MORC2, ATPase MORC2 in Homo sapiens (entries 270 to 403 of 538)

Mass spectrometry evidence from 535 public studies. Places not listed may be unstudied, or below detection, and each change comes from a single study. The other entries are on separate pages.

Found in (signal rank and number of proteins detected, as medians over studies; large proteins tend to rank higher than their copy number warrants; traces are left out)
- MCF10A cells  no. 4200 of 7200 (5 studies, 1400 to 5000)
- NCI-H2030 cells  no. 3900 of 6200 (1 study)
- iPSC-derived dopaminergic neurons  no. 4600 of 8800 (1 study)
- KURAMOCHI cells  no. 3500 of 5100 (1 study)
- A549 cells (Homo sapiens with Simian adenovirus Y25 with Severe acute respiratory syndrome coronavirus 2)  no. 4000 of 6400 (1 study)
- RCC4 cells  no. 3900 of 6300 (1 study)
- valve interstitial cells  no. 4300 of 7600 (1 study)
- foreskin fibroblasts  no. 4200 of 7200 (1 study)
- HCT-15 cells  no. 3700 of 5400 (1 study)
- OECM-1 cells  no. 4100 of 6700 (1 study)
- MM6 cells  no. 3800 of 5900 (1 study)
- lung endothelial cells  no. 4600 of 8500 (1 study)
- synovial membrane  no. 4200 of 7000 (1 study)
- bone marrow mesenchymal stem cells  no. 4300 of 7100 (1 study)
- Mono-Mac-6 cells  no. 3900 of 6000 (1 study)
- SIG-M5 cells  no. 3900 of 5800 (1 study)
- naive T cells  no. 3700 of 5400 (1 study)
- A549 cells (Homo sapiens with Influenza B virus)  no. 3700 of 5300 (1 study)
- brain endothelial cells  no. 4700 of 8500 (1 study)
- MOLT-4 cells  no. 3800 of 5600 (2 studies, 3500 to 4100)
- exocrine pancreas parenchyma  no. 3900 of 5900 (1 study)
- N/TERT-1 keratinocytes  no. 4200 of 6900 (1 study)
- metastatic pancreatic ductal adenocarcinoma tumor  no. 4300 of 7000 (1 study)
- kidney endothelial cells  no. 4700 of 8500 (1 study)
- astrocytes (Homo sapiens with Human immunodeficiency virus 1 with Severe acute respiratory syndrome coronavirus 2)  no. 3800 of 5600 (1 study)
- renal proximal tubular epithelial cells  no. 4100 of 6400 (1 study)
- pancreatic cancer cells  no. 4100 of 6300 (3 studies, 2600 to 4200)
- aortic endothelial cells  no. 4800 of 8600 (1 study)
- AsPC-1 cells  no. 4200 of 6700 (1 study)
- renal proximal tubular epithelial cells (Homo sapiens with BK polyomavirus)  no. 4100 of 6400 (1 study)
- Ewing sarcoma cells  no. 4400 of 7300 (1 study)
- lentoid bodies  no. 4900 of 8700 (1 study)
- astrocytes  no. 3900 of 5600 (1 study)
- VCaP cells  no. 4400 of 7100 (1 study)
- iPSC-derived cardiac cells  no. 4300 of 6800 (1 study)
- peripheral blood leukemia cells  no. 3900 of 5800 (1 study)
- skin tumor  no. 4200 of 6500 (1 study)
- colorectal tumor  no. 4700 of 8000 (2 studies, 4200 to 5200)
- ML-2 cells  no. 4000 of 5800 (1 study)
- IMR-90 cells  no. 4600 of 7500 (1 study)
- blood outgrowth endothelial cells  no. 4800 of 8300 (1 study)
- MRC-5 cells (Homo sapiens with Simian adenovirus Y25 with Severe acute respiratory syndrome coronavirus 2)  no. 4100 of 5900 (1 study)
- colon organoids  no. 4600 of 7500 (1 study)
- MRC-5 cells  no. 4100 of 5900 (1 study)
- skin fibroblasts  no. 4300 of 6500 (2 studies, 2500 to 6100)
- A549-hACE2 cells (Homo sapiens with Severe acute respiratory syndrome coronavirus 2)  no. 4400 of 6700 (1 study)
- bone marrow plasma cells  no. 4100 of 5900 (1 study)
- SK-MEL-147 cells  no. 4800 of 8000 (1 study)
- iPSC-derived endothelial cells  no. 4400 of 6700 (1 study)
- CD8+ CAR-T cells  no. 4300 of 6400 (1 study)
- liver sinusoidal endothelial cells  no. 4400 of 6800 (1 study)
- AC16 cells  no. 4300 of 6500 (2 studies, 4200 to 4400)
- A549-hACE2 cells  no. 4400 of 6700 (1 study)
- mobilized peripheral blood CD34+ cells  no. 4900 of 8300 (1 study)
- HMy2.C1R cells  no. 4800 of 7700 (1 study)
- DAOY cells  no. 4500 of 7000 (1 study)
- EBC-1 cells  no. 4700 of 7100 (1 study)
- liver endothelial cells  no. 5100 of 8400 (1 study)
- GAMG cells  no. 4500 of 6600 (1 study)
- OV231 cells  no. 4800 of 7200 (1 study)
- leukemic stem/progenitor cells  no. 5000 of 7800 (1 study)
- WM239A cells  no. 4800 of 7100 (1 study)
- QBI-293 cells  no. 4800 of 7000 (1 study)
- PC-3 cells  no. 5300 of 8300 (2 studies, 4700 to 5900)
- ovarian tumor  no. 5300 of 8100 (2 studies, 4400 to 6100)
- head and neck squamous cell carcinoma tumor  no. 5900 of 9200 (1 study)
- SW1463 cells  no. 5800 of 8600 (1 study)
- endothelial colony forming cells  no. 5700 of 8300 (1 study)

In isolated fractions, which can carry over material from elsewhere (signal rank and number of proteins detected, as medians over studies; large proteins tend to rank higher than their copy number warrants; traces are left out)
- Huh7 cells, nucleus  no. 310 of 4200 (1 study)
- ASC52telo cells, extracellular vesicles  no. 690 of 3700 (1 study)
- fibroblasts, nucleus  no. 950 of 6600 (1 study)
- fibroblasts, nucleus (Homo sapiens with Murine respirovirus)  no. 960 of 6600 (1 study)
- MDS-L cells, nucleus  no. 630 of 2400 (1 study)
- HEK293 cells, chromatin  no. 980 of 4500 (1 study)

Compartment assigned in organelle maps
- nucleus  U2OS cells, NCI-H1568 cells, NCI-H1975 cells, NCI-H2009 cells, NCI-H727 cells, Flp-In 293 cells, HEK293 cells
- nucleosol  HCC827 cells, MCF7 cells, NCI-H322 cells

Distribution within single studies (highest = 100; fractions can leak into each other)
- HCC1599 cells 100, HCC2157 cells 94, MDA-MB-453 cells 72, MDA-MB-468 cells 72, down to HCC1937 cells 49
- induced pluripotent stem cells 100, embryoid bodies 88, foreskin fibroblasts 39
- induced pluripotent stem cells 100, HT-29 cells 60, RKO cells 42
- embryonic stem cells 100, embryoid bodies 77, foreskin fibroblasts 53
- UT-7 cells 100, SET-2 cells 90, HEL92.1.7 cells 80, THP-1 cells 76, down to RS4;11 cells 17
- REH cells 100, 380 cells 87, TANOUE cells 83, MHH-CALL-3 cells 83, down to Jurkat cells 35
- SU.86.86 cells 100, KYSE-270 cells 94, TT cells 64, COR-L24 cells 43
- induced pluripotent stem cells 100, iPSC-derived endothelial cells 20, HUVEC 16
- CAL-33 cells 100, SK-N-AS cells 73, HEK293T cells 50, Jurkat cells 21
- Hep3B cells 100, Huh7 cells 90, PH5CH hepatocytes 64, HepG2 cells 61, down to HLE cells 22
- NCI-H1975 cells 100, SK-MEL-2 cells 89, MCF7 cells 89, K562 cells 75, down to Jurkat cells 41
- HPAC cells 100, SW1990 cells 80, PANC-1 cells 68, AsPC-1 cells 39, down to Panc 10.05 cells 28
- Hep3B cells 100, Huh7 cells 91, PH5CH cells 64, HepG2 cells 61, down to HLE cells 22
- fractions of neural stem cells: nucleus 100, whole 34, cytosol 27
- MOLM-16 cells 100, K562 cells 65, NOMO-1 cells 35
- fractions of HEK293T cells: whole 100, microsomes 66, REEP5-positive ER membrane vesicles 52

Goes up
- 22Rv1 prostate cancer cells vs benign RWPE-1 cells, both in MEM [human 22Rv1 prostate cancer cells vs human RWPE-1 benign prostate epithelial cells]: 1.8-fold (n=3)
- EBV infection (2 days) vs uninfected [primary B cells isolated from human peripheral blood and cultured]: 1.4-fold (n=3)
- triple-negative breast tumor vs matched adjacent non-tumor tissue [surgically resected breast tissue from patients with triple-negative breast cancer]: 2-fold (n=9)
- covalent PIN1 inhibitor CL41 vs DMSO [cultured human cells]: 1.5-fold (n=2)
- covalent PIN1 inhibitor CL71 vs DMSO [cultured human cells]: 1.4-fold (n=2)
- doxycycline-induced EWSR1-ERG knockdown vs untreated [human EW-3 Ewing sarcoma cells with doxycycline-inducible EWSR1-ERG shRNA]: 5.2-fold (n=3)
- invasive carcinoma vs FOXJ1-negative epithelium [laser-microdissected epithelial cells from human fallopian tube lesions and high-grade serous carcinoma]: 1.7-fold (n=6)
- heat shock vs control [crude chromatin fraction of human HEK293 cells]: 3.1-fold (n=3)
- heat shock followed by recovery vs control [crude chromatin fraction of human HEK293 cells]: 2.9-fold (n=3)
- MRPS27 knockout vs wild type [human HEK293 cells]: 2.3-fold (n=4)
- SDHA knockout vs control [human HEK293 cells]: 1.8-fold (n=3)
- hypoxia (1% O2, 1 week) vs normoxia (21% O2) [human HEK293 wild-type cells]: 1.8-fold (n=3)
- chronic heat stress 39 °C for 1 day vs 37 °C, wild type [human HEK293T cells]: 1.8-fold (n=3)
- HCMV infection (48 h) vs mock, in ZAP knockout cells [human HFF-1 foreskin fibroblasts]: 1.9-fold (n=4)
- iPSC 201B7 vs parental dermal fibroblasts [human induced pluripotent stem cells 201B7 vs human dermal fibroblasts HDF1388 in culture]: 5.7-fold (n=3)
- day 7 of differentiation vs day 0 iPSCs [human Ff-I01 iPSCs differentiated into hepatocyte-like cells in 2D culture]: 1.6-fold (n=3)
- LNCaP prostate cancer cells vs benign RWPE-1 cells, both in MEM [human LNCaP prostate cancer cells vs human RWPE-1 benign prostate epithelial cells]: 1.8-fold (n=3)
- day 15 of differentiation vs day 0, wild type [human LUHMES cells differentiated towards neurons in culture]: 1.6-fold (n=3)
- lung tumor vs normal tumor-adjacent tissue [lung tissue of non-small cell lung cancer patients]: 2-fold (n=25)

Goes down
- CR-1-31-B (10 nM, 36 h) vs DMSO [human A375 melanoma cells]: 3.6-fold (n=4)
- EBV infection (14 days) vs uninfected [primary B cells isolated from human peripheral blood and cultured]: 1.3-fold (n=3)
- EBV infection (28 days) vs uninfected [primary B cells isolated from human peripheral blood and cultured]: 1.4-fold (n=3)
- STBD1 siRNA knockdown vs control siRNA [human clear cell renal cell carcinoma (ccRCC) cell line cells]: 1.7-fold (n=3)
- CHIP knockout vs wild type, both treated with 17-AAG [human cultured cell line]: 2.3-fold (n=3)
- embryoid body differentiation vs undifferentiated stem cells [embryoid bodies differentiated from human HS980 embryonic stem cells vs human HS980 embryonic stem cells]: 1.3-fold (n=3)
- 14 days on 3D PDMS scaffolds vs day 0 [CD34-positive hematopoietic stem cells from mobilized peripheral blood of healthy donors, expanded in vitro]: 1.8-fold (n=4)
- Inflachromene (5 days) vs untreated [proliferative early-passage human IMR90 lung fibroblasts]: 2-fold (n=3)
- DMAG-17 (3 days) vs untreated [proliferative early-passage human IMR90 lung fibroblasts]: 1.7-fold (n=3)
- induced hepatocytes vs iPSCs, both control [induced hepatocytes differentiated from human iPSCs in culture vs human induced pluripotent stem cells]: 2.5-fold (n=5)
- day 4 vs day 0 of neuronal differentiation [H9 human embryonic stem cells differentiating into induced neurons by NGN2 induction]: 1.5-fold (n=2)
- day 6 vs day 0 of neuronal differentiation [H9 human embryonic stem cells differentiating into induced neurons by NGN2 induction]: 1.5-fold (n=2)
- day 8 vs day 0 of neuronal differentiation [H9 human embryonic stem cells differentiating into induced neurons by NGN2 induction]: 1.5-fold (n=2)
- day 60 vs day 5 of maturation, wild type [human iPSC-derived cardiomyocytes]: 3.2-fold (n=3)
- iPSC-derived endothelial cells (day 21) vs undifferentiated iPSCs [human iPSC-derived endothelial cells vs human induced pluripotent stem cells]: 4.5-fold (n=3)
- day 17 of differentiation vs day 0 [human induced pluripotent stem cells differentiated into keratinocytes in culture]: 1.7-fold (n=5)
- day 28 of neuronal differentiation vs undifferentiated iPSCs [human KOLF2.1J iPSCs differentiated into neurons in culture]: 1.7-fold (n=5)
- day 5 vs day 0 of doxycycline-induced NGN3 differentiation [human NGN3-inducible iPSC-derived neurons (NGN3m line) differentiated in culture]: 1.6-fold (n=3)
- day 13 of differentiation vs day 0 iPSCs [human Ff-I01 iPSCs differentiated into hepatocyte-like cells in 2D culture]: 1.5-fold (n=3)
- day 17 of differentiation vs day 0 iPSCs [human Ff-I01 iPSCs differentiated into hepatocyte-like cells in 2D culture]: 1.8-fold (n=2)
- day 21 of differentiation vs day 0 iPSCs [human Ff-I01 iPSCs differentiated into hepatocyte-like cells in 2D culture]: 1.8-fold (n=3)
- heat shock (0 h recovery) vs mock shock [NP-40-soluble proteins of human K562 cells]: 1.5-fold (n=3)
- heat shock (1 h recovery) vs mock shock [NP-40-soluble proteins of human K562 cells]: 1.5-fold (n=3)